Title: Probable phosphoinositide phosphatase SAC9 (SAC9), Arabidopsis thaliana [Q7XZU0]

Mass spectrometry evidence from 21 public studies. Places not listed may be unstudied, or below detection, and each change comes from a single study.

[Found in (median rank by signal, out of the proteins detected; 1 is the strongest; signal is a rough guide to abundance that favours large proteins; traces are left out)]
- root	rank 2100 of 6600 (5 studies, 870 to 4700)
- seedling	rank 2400 of 5800 (5 studies, 2000 to 4200)
- shoot	rank 2500 of 6000 (3 studies, 1600 to 3700)
- leaf epidermis	rank 2100 of 3700 (1 study)
- seed	rank 3900 of 7800 (1 study)
- whole plant	rank 4100 of 7700 (2 studies, 2000 to 6100)

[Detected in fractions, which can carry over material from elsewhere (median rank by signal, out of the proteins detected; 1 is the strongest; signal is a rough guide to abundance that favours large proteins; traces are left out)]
- cultured cells, clathrin-coated vesicles	rank 17 of 3400 (1 study)

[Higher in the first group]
- whole Arabidopsis thaliana plants | var1-1 mutant vs wild type, under cold stress at 12 °C | 2.3× (n=3)

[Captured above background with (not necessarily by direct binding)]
- streptavidin pull-downs from 5-day-old Arabidopsis thaliana seedlings | nuclear TurboID-YFP-NLS vs wild type, both with 50 µM biotin for 3 h | 2.2× (n=3)
- transgenic Arabidopsis thaliana seedlings expressing TurboID fusions, grown 16 days on 14N or 15N medium | BIN2-YFP-TurboID vs YFP-YFP-TurboID proximity labeling | 6.6× (n=2)
- streptavidin pull-downs of biotinylated proteins from 4-day-old Arabidopsis thaliana seedlings | PNET1-TurboID pull-down vs wild type | quantified only in PNET1-TurboID (n=2)
- click-enriched newly synthesized proteins from Arabidopsis thaliana seedlings | AHA-labelled click enrichment vs no-AHA control | 2.3× (n=4)
- streptavidin pull-downs from biotin-treated rhm1-1 mutant seedlings expressing TurboID-YFP-LTI6b vs streptavidin pull-downs from biotin-treated rhm1-1 mutant seedlings without TurboID construct | TurboID-YFP-LTI6b pull-down vs untagged rhm1-1 background | 16× (n=3)